Sus scrofa P02554, Tubulin beta chain

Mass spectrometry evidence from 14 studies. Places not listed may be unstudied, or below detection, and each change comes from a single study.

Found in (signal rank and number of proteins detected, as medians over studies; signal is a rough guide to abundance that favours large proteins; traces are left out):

caudate nucleus  #1 of 5100 (1 study)
cerebral cortex  #1 of 4600 (1 study)
pituitary gland  #15 of 6400 (1 study)
pancreatic ductal organoids  #27 of 8300 (1 study)
retina  #36 of 630 (2 studies, 18 to 53)
cerebral cortex  #10 of 44 (1 study)
bladder urothelium  #82 of 490 (1 study)
artery  #250 of 2100 (1 study)
pancreas  #610 of 6500 (2 studies, 110 to 1100)
heart left ventricle  #910 of 3500 (1 study)
cerebrospinal fluid  #420 of 740 (1 study)
breast  #900 of 2200 (1 study)
vocal fold  #950 of 1600 (1 study)
kidney  #1600 of 3300 (1 study)
endometrium  #3300 of 5100 (1 study)

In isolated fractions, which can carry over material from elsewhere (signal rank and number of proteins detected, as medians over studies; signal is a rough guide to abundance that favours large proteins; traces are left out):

artery, decellularized extracellular matrix  #380 of 2400 (1 study)
breast, decellularized extracellular matrix  #310 of 1300 (1 study)